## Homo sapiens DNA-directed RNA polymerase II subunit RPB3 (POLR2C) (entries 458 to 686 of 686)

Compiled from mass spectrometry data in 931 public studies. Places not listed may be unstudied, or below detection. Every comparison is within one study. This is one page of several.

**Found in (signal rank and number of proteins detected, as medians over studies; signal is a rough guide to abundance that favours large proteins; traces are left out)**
A549-ACE2 cells (Homo sapiens with Severe acute respiratory syndrome-related coronavirus)	no. 2800 of 5700 (1 study)
HFFF-TERT fibroblasts	no. 3100 of 6900 (2 studies, 3000 to 3300)
MRC-5 cells (Homo sapiens with Simian adenovirus Y25 with Severe acute respiratory syndrome coronavirus 2)	no. 2900 of 5900 (1 study)
HFFF-TERT fibroblasts (Homo sapiens with Vaccinia virus)	no. 3100 of 6900 (2 studies, 3100 to 3200)
transplanted colon organoids	no. 2600 of 4700 (1 study)
BT-549 cells	no. 2900 of 5900 (4 studies, 2300 to 3500)
BT-20 cells	no. 3400 of 8100 (1 study)
skin fibroblasts	no. 2500 of 4500 (5 studies, 2200 to 3300)
Caco-2 cells	no. 2700 of 5200 (5 studies, 2300 to 3200)
NCI-H1568 cells	no. 3200 of 7200 (1 study)
valve interstitial cells	no. 3300 of 7600 (1 study)
bone marrow mesenchymal stem cells	no. 2800 of 5500 (2 studies, 2300 to 3400)
A549-ACE2 cells (Homo sapiens with Severe acute respiratory syndrome coronavirus 2)	no. 2900 of 5700 (3 studies, 1300 to 3400)
coronary artery endothelial cells	no. 2600 of 4800 (2 studies, 2000 to 3200)
myoblasts (Homo sapiens with Zika virus)	no. 2200 of 3300 (1 study)
Tig120 fibroblasts	no. 2300 of 3500 (1 study)
synovial membrane	no. 3200 of 7000 (1 study)
cerebellum	no. 2300 of 3500 (2 studies, 2200 to 2400)
placenta barrier model	no. 3200 of 7000 (1 study)
hematopoietic stem cells	no. 2300 of 3500 (1 study)
THP-1 macrophages	no. 2700 of 4900 (5 studies, 2100 to 4300)
SUM159PT cells	no. 2900 of 5600 (4 studies, 2600 to 3600)
endometrium	no. 2400 of 4000 (1 study)
Calu-3 cells (Homo sapiens with Severe acute respiratory syndrome coronavirus 2)	no. 3400 of 7400 (3 studies, 1700 to 3500)
pericytes (Homo sapiens with Severe acute respiratory syndrome coronavirus 2)	no. 3200 of 6500 (1 study)
cortical organoids	no. 2700 of 4900 (4 studies, 2100 to 3100)
blood neutrophils	no. 2500 of 4100 (5 studies, 1400 to 3000)
ECRF24 cells	no. 2300 of 3300 (1 study)
brain	no. 3100 of 6300 (1 study)
olfactory bulb	no. 2300 of 3300 (1 study)
SNU-C5 cells (Homo sapiens with Escherichia coli)	no. 3800 of 9100 (1 study)
ovarian tumor	no. 3400 of 7300 (3 studies, 2600 to 3500)
dermal fibroblasts	no. 3000 of 5800 (6 studies, 2100 to 3400)
HFFF-TERT fibroblasts (Homo sapiens with human cytomegalovirus)	no. 3000 of 5800 (1 study)
telencephalic organoids	no. 3000 of 5900 (1 study)
HEK293A cells	no. 2600 of 4400 (1 study)
HLE-B3 cells	no. 2700 of 4600 (1 study)
ARPE-19 cells	no. 3200 of 6600 (2 studies, 2400 to 4100)
pericytes (Homo sapiens with Human immunodeficiency virus 1 with Severe acute respiratory syndrome coronavirus 2)	no. 3200 of 6500 (1 study)
HFFF2 cells	no. 3300 of 6700 (1 study)
pancreatic tumor	no. 3700 of 8200 (2 studies, 3100 to 4200)
pancreatic islets	no. 3400 of 6900 (1 study)
iPSC-derived astrocytes (Homo sapiens with JC polyomavirus)	no. 3500 of 7600 (1 study)
SNU-C5 cells	no. 3600 of 8000 (1 study)
MRC-5 cells	no. 3100 of 5900 (1 study)
monocyte-derived macrophages	no. 3100 of 5800 (4 studies, 1200 to 4000)
A549-hACE2 cells	no. 3300 of 6700 (1 study)
T47D cells	no. 3100 of 5700 (4 studies, 2600 to 3900)
A549-hACE2 cells (Homo sapiens with Severe acute respiratory syndrome coronavirus 2)	no. 3300 of 6700 (1 study)
SK-OV-3 cells	no. 2600 of 3900 (3 studies, 940 to 2700)
left ventricle	no. 3400 of 6700 (2 studies, 2600 to 4200)
Ishikawa cells	no. 3000 of 5400 (2 studies, 2700 to 3300)
bone marrow mesenchymal stromal cells	no. 3100 of 5800 (1 study)
MDA-MB-468 cells	no. 3200 of 6200 (4 studies, 2000 to 3700)
prostate cancer organoids	no. 3500 of 7100 (1 study)
limbal epithelial stem cells	no. 2600 of 4100 (1 study)
iPSC-derived neuronal cells	no. 3600 of 7600 (1 study)
monocyte-derived mature dendritic cells	no. 2600 of 3900 (1 study)
cultured cancer cells	no. 3800 of 8300 (1 study)
kidney tubulointerstitium	no. 3500 of 6800 (1 study)
foreskin fibroblasts	no. 3600 of 7200 (1 study)
mesangial cells	no. 3500 of 6800 (1 study)
aortic valve	no. 2600 of 3800 (1 study)
liver spheroids	no. 3300 of 5900 (1 study)
liver	no. 3300 of 6000 (7 studies, 2400 to 4100)
cultured adipocytes	no. 3300 of 6000 (1 study)
stem cell-derived islets	no. 2900 of 4700 (1 study)
cancer-associated fibroblasts	no. 3500 of 6700 (2 studies, 2500 to 4600)
HPNE cells	no. 3000 of 4900 (1 study)
blastocyst	no. 3300 of 5800 (1 study)
DKFZ-BT66 cells	no. 3300 of 5700 (1 study)
bronchoalveolar lavage fluid	no. 2900 of 4600 (1 study)
A673 cells	no. 3300 of 5900 (2 studies, 2600 to 4100)
OECM-1 cells	no. 3600 of 6700 (1 study)
hepatocytes	no. 2800 of 4100 (3 studies, 1800 to 2900)
pericytes	no. 3500 of 6500 (1 study)
induced hepatocytes	no. 3400 of 5900 (1 study)
H1299 cells	no. 3800 of 7300 (3 studies, 2300 to 4200)
T2 cells	no. 3000 of 4700 (1 study)
143B cells	no. 3000 of 4500 (1 study)
LM2 cells	no. 3800 of 7400 (1 study)
pleura	no. 3300 of 5500 (1 study)
breast tumor	no. 3300 of 5400 (2 studies, 2800 to 3900)
urinary bladder	no. 3100 of 4600 (1 study)
fibroblasts (Homo sapiens with Murine respirovirus)	no. 3900 of 7300 (1 study)
sperm	no. 3200 of 5000 (3 studies, 2900 to 3700)
kidney	no. 3100 of 4500 (3 studies, 1900 to 3400)
IGROV1 cells	no. 3300 of 5200 (1 study)
myocardium	no. 3600 of 6000 (1 study)
osteoblasts	no. 3900 of 7100 (1 study)
iPSC-derived astrocytes	no. 3800 of 6800 (4 studies, 3200 to 4500)
patient-derived tumoroids	no. 3800 of 6600 (1 study)
bone marrow plasma cells	no. 3600 of 5900 (1 study)
heart left ventricle	no. 3900 of 6800 (2 studies, 3300 to 4500)
OVSAHO cells	no. 3300 of 5000 (1 study)
liver sinusoidal endothelial cells	no. 3900 of 6800 (1 study)
kidney tubular epithelial cells	no. 4600 of 9200 (1 study)
tonsil	no. 3400 of 5000 (1 study)
bladder cancer cell lines	no. 3400 of 4900 (1 study)
MCF7 and T47D cells	no. 4200 of 7400 (1 study)
NIH:OVCAR-3 cells	no. 3400 of 4900 (1 study)
ES-2 cells	no. 3400 of 4800 (1 study)
Capan-2 cells	no. 3400 of 4900 (1 study)
Hs 578T cells	no. 3700 of 5500 (1 study)
proximal tubular epithelial cells	no. 4000 of 6400 (1 study)
MDA-MB-231-LM2 cells	no. 3800 of 5600 (1 study)
anterior lens capsule	no. 3800 of 5500 (1 study)
THP-1 macrophages (Homo sapiens with Vaccinia virus)	no. 4400 of 7200 (1 study)
midbrain organoids	no. 4100 of 6300 (1 study)
mammary xenograft tumor (Homo sapiens with Mus musculus)	no. 4600 of 8100 (1 study)
tumor pericytes	no. 3900 of 5600 (1 study)
white matter	no. 4800 of 6900 (1 study)
prefrontal cortex	no. 5600 of 8500 (1 study)

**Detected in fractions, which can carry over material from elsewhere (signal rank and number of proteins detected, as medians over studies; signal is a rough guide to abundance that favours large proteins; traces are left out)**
naive pluripotent stem cells, chromatin	no. 630 of 5600 (1 study)
foreskin fibroblasts, nucleus	no. 590 of 4500 (1 study)
U2OS cells, chromatin	no. 590 of 3600 (2 studies, 450 to 730)
AMO-1 cells, cell surface	no. 610 of 3400 (1 study)
HEK293F cells, nucleus	no. 800 of 5100 (1 study)
MDA-MB-231 cells, nucleus	no. 780 of 4600 (1 study)
HEK293 cells, Sarkosyl-soluble fraction	no. 720 of 3300 (1 study)
MM.1S cells, cell surface	no. 750 of 2900 (1 study)
BEAS-2B cells, nucleus	no. 880 of 3600 (1 study)
U2OS cells, microtubule-enriched residue	no. 800 of 2800 (1 study)
engineered vascular tissue, ECM-enriched extract (guanidine)	no. 1400 of 7800 (1 study)
Huh7 cells, nucleus	no. 1000 of 4200 (1 study)
H1299 cells, nuclear inclusions	no. 950 of 3300 (1 study)
glioblastoma cells, mitochondria-associated membranes	no. 1400 of 7500 (1 study)
iPSC-derived cardiac fibroblast matrix, decellularized extracellular matrix	no. 1300 of 5700 (1 study)
rhabdomyosarcoma cells, membranes	no. 1300 of 4500 (1 study)
HEK293 cells, chromatin	no. 1300 of 4500 (1 study)
IMR-90 cells, insoluble fraction	no. 1800 of 7300 (1 study)

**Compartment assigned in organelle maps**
nucleus	NCI-H2009 cells, U2OS cells, HEK293 cells, SGBS preadipocytes

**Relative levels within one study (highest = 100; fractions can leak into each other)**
stromal vascular fraction 100, adipocytes 52, white adipose tissue 33
PANC-1 cells 100, AsPC-1 cells 83, HPAC cells 81, MIA PaCa-2 cells 73, down to Panc 10.05 cells 16
fractions of MDA-MB-231 cells: small extracellular vesicles 100, blebbisomes 55, motile vesicles 36, large extracellular vesicles 13

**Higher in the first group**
primary human brain astrocytes cultured from healthy cortical tissue; HIV-1 and SARS-CoV-2 co-infection vs mock: 1.4x (n=3)
brain microvessels isolated from post-mortem human cortex; development group (neonates and infants) vs children and adults: 1.8x (n=10)
human HEK293T cells; MLN4924 vs DMSO in complete medium: 1.6x (n=4)
human HEK293T cells; MG132 vs DMSO in cysteine-free medium: 1.6x (n=4)
human HEK293T cells; MLN4924 vs DMSO in cysteine-free medium: 1.7x (n=4)
human HFFF-TERT fibroblasts; MG132 (from 2 h after infection) vs no MG132, in vaccinia virus infection at 12 h: 1.4x (n=3)
human induced pluripotent stem cells 201B7 vs human dermal fibroblasts HDF1388 in culture; iPSC 201B7 vs parental dermal fibroblasts: 3x (n=3)
human NGN3-inducible iPSC-derived neurons (NGN3m line) differentiated in culture; day 5 vs day 0 of doxycycline-induced NGN3 differentiation: 1.5x (n=3)
liver tissue from patients with hepatocellular carcinoma; hepatocellular carcinoma tumor vs adjacent non-tumor tissue: 2x (n=124)
human MDA-MB-435 cells; CPYPP (10 µM, 24 h) vs untreated: 1.6x (n=2)
primary human myotubes differentiated in culture from skeletal muscle myoblasts in serum-free medium; day 10 vs day 1 of differentiation, without IGF1: 5.2x (n=4)
primary human myotubes differentiated in culture from skeletal muscle myoblasts in serum-free medium; day 10 vs day 1 of differentiation, with IGF1: 2x (n=4)
formalin-fixed paraffin-embedded pancreas tissue from people; pancreatoblastoma vs normal: 1.9x (n=9)
proteinase K-resistant amyloid-enriched pellet from human RT4 bladder cancer cells; formic acid vs water resuspension of the pellet: quantified only in Formic acid (n=3)
in vitro differentiated human SGBS adipocytes; 10 µM TBBPS vs DMSO (8 days): 1.9x (n=4)
human SK-BR-3 breast cancer cells; lapatinib plus human serum vs lapatinib alone: 1.5x (n=2)
full-thickness skin biopsies from leg wounds of healthy older adults; 2 days after wounding vs 1 day after wounding: 1.9x (n=14)
full-thickness skin biopsies from leg wounds of healthy older adults; 7 days after wounding vs 1 day after wounding: 2x (n=14)
chromatin fraction of human U2OS cells; H2O2 (20 min) vs untreated: 1.7x (n=4)
tissue-engineered human veins; reconditioning with whole blood vs decellularized: 1.3x (n=15)

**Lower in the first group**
human 22Rv1 prostate cancer cells; PeS-9 (4 µM, 48 h) vs DMSO vehicle: 1.7x (n=3)
human A549 lung carcinoma cells; PRDX6 knockdown vs control siRNA, both with 4 Gy ionizing radiation: 1.6x (n=3)
brain organoids derived from human induced pluripotent stem cells; novel reassortant OROV infection vs mock: 6.3x (n=3)
cortical neurons differentiated from human induced pluripotent stem cells vs neural progenitor cells differentiated from human induced pluripotent stem cells; neurons vs neural progenitor cells: 1.7x (n=6)
10-week cortical organoids differentiated from human induced pluripotent stem cells vs human induced pluripotent stem cells (UCLiOO017-A-1 line); cortical organoids (IDMA medium) vs undifferentiated iPSCs: 3.4x (n=3)
10-week cortical organoids differentiated from human induced pluripotent stem cells vs human induced pluripotent stem cells (UCLiOO017-A-1 line); cortical organoids (BrainPhys medium) vs undifferentiated iPSCs: 2.9x (n=3)
cultured human cells; covalent PIN1 inhibitor CL41 vs DMSO: 1.4x (n=2)
cultured human cells; covalent PIN1 inhibitor CL71 vs DMSO: 1.4x (n=2)
human HCT116 colorectal cancer cells; CSC-enriched spheroids in serum-free 3D culture vs adherent parental cells in serum-containing medium: 3.5x (n=3)
human HEK293 Flp-In T-REx cells; ATP5MG-tFT expression vs no fusion protein: quantified only in no fusion (n=4)
human HEK293T cells; DMAC1 knockout vs wild type: 1.8x (n=3)
human induced pluripotent stem cells undergoing hepatogenic differentiation; day 12 of hepatogenic differentiation vs day 0 undifferentiated: 1.6x (n=4)
human induced pluripotent stem cells undergoing hepatogenic differentiation; day 12 of HC3X differentiation vs day 0 undifferentiated: 2.3x (n=4)
human induced pluripotent stem cells undergoing hepatogenic differentiation; day 20 of HC3X differentiation vs day 0 undifferentiated: 2.4x (n=4)
human HFFF-TERT telomerase-immortalised foreskin fibroblasts; MVA infection (18 h) vs mock-infected: 1.4x (n=2)
human HT-1080 fibrosarcoma cells; miR-940 overexpression vs control pre-miR transfection: 1.6x (n=4)
human hTERT RPE-1 retinal pigment epithelial cells; ionizing radiation-induced senescence vs proliferating cells: 1.7x (n=4)
human Huh7.5 hepatoma cells transduced with lentivirus; Zika virus infection vs mock, in empty-vector control cells: 2.5x (n=4)
human imBMEP-A immortalized bone marrow erythroid progenitor cells; day 7 vs day 0 of differentiation: 2.6x (n=8)
induced hepatocytes differentiated from human iPSCs in culture vs human induced pluripotent stem cells; induced hepatocytes vs iPSCs, both control: 2.2x (n=5)
human hiPSC-derived Ngn2-induced neurons vs human hiPSCs; Ngn2-induced neurons (18 days) vs hiPSCs: 3x (n=2)
human iPSC-derived NGN2-induced glial-free excitatory neurons (igNeurons) differentiated from iPSCs; 9 days of differentiation vs undifferentiated iPSCs: 2.3x (n=3)
human iPSC-derived NGN2-induced glial-free excitatory neurons (igNeurons) differentiated from iPSCs; day 40 neurons vs undifferentiated iPSCs: 5.4x (n=3)
human iPSC-derived cells carrying doxycycline-inducible NGN2, cultured feeder-free; day 7 of neuronal induction vs undifferentiated iPSCs: 1.6x (n=3)
human iPSC-derived cells carrying doxycycline-inducible NGN2, cultured feeder-free; day 14 of neuronal induction vs undifferentiated iPSCs: 1.7x (n=3)
human iPSC-derived cardiomyocytes; day 60 vs day 5 of maturation, wild type: 2.1x (n=3)
human iPSC-derived cardiomyocytes; day 60 vs day 5 of maturation, cTnC D65A mutant: 1.6x (n=3)
human KOLF2.1J iPSCs differentiated into neurons in culture; day 10 of neuronal differentiation vs undifferentiated iPSCs: 1.8x (n=5)
human KOLF2.1J iPSCs differentiated into neurons in culture; day 14 of neuronal differentiation vs undifferentiated iPSCs: 2.3x (n=5)
human KOLF2.1J iPSCs differentiated into neurons in culture; day 21 of neuronal differentiation vs undifferentiated iPSCs: 2.4x (n=5)
human KOLF2.1J iPSCs differentiated into neurons in culture; day 28 of neuronal differentiation vs undifferentiated iPSCs: 5.4x (n=5)
human Ff-I01 iPSCs differentiated into hepatocyte-like cells in 2D culture; day 13 of differentiation vs day 0 iPSCs: 1.5x (n=3)
human Ff-I01 iPSCs differentiated into hepatocyte-like cells in 2D culture; day 17 of differentiation vs day 0 iPSCs: 1.8x (n=2)
human Ff-I01 iPSCs differentiated into hepatocyte-like cells in 2D culture; day 21 of differentiation vs day 0 iPSCs: 2.1x (n=3)
human jejunal enteroids derived from adult stem cells; apical-out suspension culture vs Matrigel culture, both in differentiation medium for 6 days: 2.4x (n=4)
immortalized human KM155C25 skeletal muscle satellite cells; differentiation day 4 (96 h) vs proliferating myoblasts (day -1): 1.3x (n=3)
human LNCaP cells; compound T (48 h) vs DMSO: 1.6x (n=3)
monocyte-derived myeloid cells from healthy human blood donors vs monocytes from healthy human blood donors; M1 macrophages vs monocytes: 3.5x (n=3)
human MDA-MB-231 breast cancer cells; CD44 siRNA knockdown vs control: 1.3x (n=3)
human MDA-MB-231 breast cancer cells; palbociclib (7 days) vs DMSO, in serum-containing medium: 1.6x (n=2)
human MDA-MB-231 breast cancer cells; palbociclib (7 days) vs DMSO, serum-free medium for the last 24 h: 1.5x (n=3)
human MDA-MB-231 breast cancer cells; wild-type CXCR4 overexpression vs control: 4x (n=3)
extracellular vesicles secreted by human MOLM-14 acute myeloid leukemia cells; 10 nM crenolanib plus 50 nM HPI-1 vs DMSO control: 1.3x (n=3)
primary human myotubes differentiated in culture from skeletal muscle myoblasts in serum-free medium; IGF1 supplementation vs none, day 7 of differentiation: 2x (n=4)
primary human myotubes differentiated in culture from skeletal muscle myoblasts in serum-free medium; IGF1 supplementation vs none, day 8 of differentiation: 1.9x (n=4)
primary human myotubes differentiated in culture from skeletal muscle myoblasts in serum-free medium; IGF1 supplementation vs none, day 9 of differentiation: 1.8x (n=4)
primary human myotubes differentiated in culture from skeletal muscle myoblasts in serum-free medium; IGF1 supplementation vs none, day 10 of differentiation: 1.7x (n=4)
human PC3 cells; compound T (48 h) vs DMSO: 1.9x (n=3)
primary proximal tubular epithelial cells cultured from human kidney; hypoxia (1% O2, 24 h) vs normoxia (20% O2, 24 h): 1.3x (n=3)
human ReNcell neural stem cells differentiated into neurons; day 3 vs day 0 of neuronal induction, 2D culture: 1.4x (n=2)
human ReNcell neural stem cells differentiated into neurons; day 8 vs day 0 of neuronal induction, 2D culture: 1.3x (n=2)
human ReNcell neural stem cells differentiated into neurons; day 18 vs day 0 of neuronal induction, 2D culture: 1.6x (n=2)
human SKOV3-IP1 ovarian cancer cells; 500 nM decitabine vs untreated: 2.8x (n=3)
human SW1222 colorectal cancer cells; hypoxia vs normoxia, both at pH 6.4: 1.8x (n=3)
human SW1222 colorectal cancer cells; acidic pH 6.4 vs pH 7.4, both in hypoxia: 1.6x (n=3)
human THP-1 macrophages; OPE mixture 1:20,000 vs vehicle: 1.7x (n=3)
human WI-38 fibroblast cells; aging vs control: 1.9x

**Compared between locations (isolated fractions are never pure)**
Homo sapiens; primary adipocytes vs stromal vascular fraction: 1.9x lower (n=7)
Homo sapiens CD4+ T cells; nucleus vs cytosol, resting cells: 3.7x higher (n=3)
Homo sapiens cultured cells; nucleus vs cytoplasm in mock-infected cells: 8.2x higher (n=4)
conditioned medium of human DiFi colorectal cancer cells; supermeres vs extracellular vesicle pellet, 2D culture: quantified only in EV pellet 2D (n=3)
Homo sapiens; fibroblasts vs iPSCs: 1.5x lower (n=3)
Homo sapiens; foreskin fibroblasts vs H9 embryonic stem cells: 1.6x lower (n=3)
Homo sapiens; foreskin fibroblasts vs HS980 embryonic stem cells: 1.5x lower (n=3)
Homo sapiens foreskin fibroblasts; nuclear vs cytoplasmic fraction, mock-infected: 6.7x higher (n=3)
Homo sapiens HEK293F cells; nuclear fraction vs cytoplasmic fraction: 5.6x higher (n=4)
Homo sapiens; HUVECs vs iPSCs: 2.2x lower (n=3)
extracellular vesicles from human MDA-MB-231 breast cancer cells; MoVes vs small EVs: 2.7x lower (n=3)
Homo sapiens; fibroblast-like synoviocytes vs mesenchymal stromal cells: 1.6x higher (n=5)
Homo sapiens; whole adipose tissue vs stromal vascular fraction: 2.8x lower (n=7)

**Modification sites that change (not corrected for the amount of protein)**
S124 phosphorylation (P19387): human retinal pigment epithelial cells; USP7 inhibitor (2 h) vs untreated: 1.3x higher (n=3)
S124 phosphorylation (P19387): human retinal pigment epithelial cells; USP7 inhibitor (4 h) vs untreated: 1.8x higher (n=2)
S124 phosphorylation (P19387): human U251 glioblastoma cells; 10 µM ALGERNON (72 h) vs untreated: 1.9x higher (n=4)
S257 phosphorylation (P19387): human MIA PaCa-2 cells; 10% serum (10 min) vs untreated: 29x higher (n=4)